## Mouse liver phospholipids 24 hours after a single 1% carbon tetrachloride injection versus olive oil

Carbon tetrachloride (CCl4) is activated in hepatocytes to a trichloromethyl radical that damages membranes by lipid peroxidation. Male mice received olive oil injections over four weeks, with the last injection replaced by 1% CCl4 in olive oil. Controls were given olive oil throughout. Livers were harvested 24 hours later and analysed by targeted LC-MS in negative ion mode.

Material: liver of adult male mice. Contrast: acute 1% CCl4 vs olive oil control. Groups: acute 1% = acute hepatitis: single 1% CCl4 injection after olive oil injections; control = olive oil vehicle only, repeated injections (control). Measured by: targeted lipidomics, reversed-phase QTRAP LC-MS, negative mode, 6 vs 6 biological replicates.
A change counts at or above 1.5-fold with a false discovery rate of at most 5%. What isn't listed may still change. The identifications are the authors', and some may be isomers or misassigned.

Of 406 compounds compared, 36 were higher and 30 lower in “acute 1%” than in “control”.

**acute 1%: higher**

| Name | Factor | Replicates agreeing |
| --- | --- | --- |
| PC 18:0/20:5 | 2.3× | 6/6 |
| PC 14:0/22:4 | 2× | 6/6 |
| PI 18:1_18:1 | 2× | 6/6 |
| PI 18:0_18:1 | 2× | 6/6 |
| PC 18:1/20:2 | 2× | 6/6 |
| PI 18:0_16:1 | 1.9× | 6/6 |
| PC 18:1_20:5 | 1.9× | 6/6 |
| PC 14:0/20:4 | 1.9× | 6/6 |
| PC 16:0/20:5 | 1.8× | 6/6 |
| PE O-18:0/16:0 | 1.8× | 6/6 |
| PE P-16:0/18:2 | 1.8× | 6/6 |
| PE P-18:0/18:1 | 1.8× | 6/6 |
| PE 18:1/18:1 | 1.8× | 6/6 |
| PC 18:1_22:4 | 1.8× | 6/6 |
| PE O-16:0/18:1 | 1.8× | 6/6 |
| PE P-18:0/20:2 | 1.7× | 5/6 |
| PE P-18:2/20:4 | 1.7× | 6/6 |
| FA 16:2 | 1.7× | 6/6 |
| FA 20:1 | 1.7× | 6/6 |
| PA 20:0/18:1 | 1.7× | 6/6 |
| PS 20:0_20:2 | 1.7× | 6/6 |
| PE P-18:1/20:3 | 1.6× | 6/6 |
| PE P-18:0/16:0 | 1.6× | 6/6 |
| PE 18:2/22:4 | 1.6× | 6/6 |
| PA 18:0_18:2 | 1.6× | 6/6 |
| PG 18:0_20:0 | 1.6× | 6/6 |
| PE P-18:1/16:1 | 1.6× | 6/6 |
| PC 18:1/18:1 | 1.6× | 6/6 |
| PE P-16:0/20:2 | 1.6× | 6/6 |
| PE 18:1/22:4 | 1.6× | 6/6 |
| FA 20:2 | 1.6× | 6/6 |
| PE P-18:0/18:2 | 1.6× | 6/6 |
| PI 18:0_20:5 | 1.6× | 6/6 |
| PC 18:2_20:1 | 1.5× | 6/6 |
| PE P-16:0/18:1 | 1.5× | 5/6 |
| PE P-18:1/18:1 | 1.5× | 6/6 |

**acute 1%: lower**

| Name | Factor | Replicates agreeing |
| --- | --- | --- |
| LPE 20:3 | 2.7× | 6/6 |
| PI 16:0_22:5 | 2.5× | 6/6 |
| PG 14:0_22:5 | 2.3× | 5/6 |
| PI 16:0_22:6 | 2.3× | 6/6 |
| PI 16:0_18:2 | 2.2× | 6/6 |
| PI 16:0_20:4 | 2.1× | 6/6 |
| PS 16:0_20:4 | 1.9× | 6/6 |
| LPE 16:0 | 1.8× | 6/6 |
| LPS 16:0 | 1.8× | 6/6 |
| PI 14:0_20:4 | 1.8× | 6/6 |
| PI 14:0_18:2 | 1.8× | 6/6 |
| PS 14:0_20:4 | 1.8× | 6/6 |
| LPC 18:2 | 1.7× | 6/6 |
| LPC 20:3 | 1.7× | 5/5 |
| LPC 20:4 | 1.7× | 6/6 |
| PG 16:0_20:1 | 1.7× | 6/6 |
| LPE 20:4 | 1.7× | 6/6 |
| PI 20:0_20:4 | 1.7× | 5/6 |
| LPC 18:3 | 1.6× | 6/6 |
| LPC 22:5 | 1.6× | 6/6 |
| PI 16:0_20:3 | 1.6× | 6/6 |
| PE O-18:0/20:4 | 1.6× | 6/6 |
| PG 14:0_18:2 | 1.6× | 6/6 |
| PE 16:0/18:3 | 1.6× | 6/6 |
| LPS 18:2 | 1.5× | 6/6 |
| PE 18:2/18:3 | 1.5× | 6/6 |
| PE 16:0/22:5 | 1.5× | 6/6 |
| PS 18:2_20:5 | 1.5× | 6/6 |
| LPE 20:5 | 1.5× | 6/6 |
| PE O-18:0/18:2 | 1.5× | 5/6 |

Lysophospholipids (LPC, LPE and LPS) decrease, as do phosphatidylinositols pairing 16:0 with polyunsaturated chains. Phosphatidylinositols with 18:1 or 16:1 chains, PCs carrying 20:5, and several ether and plasmalogen PE species increase.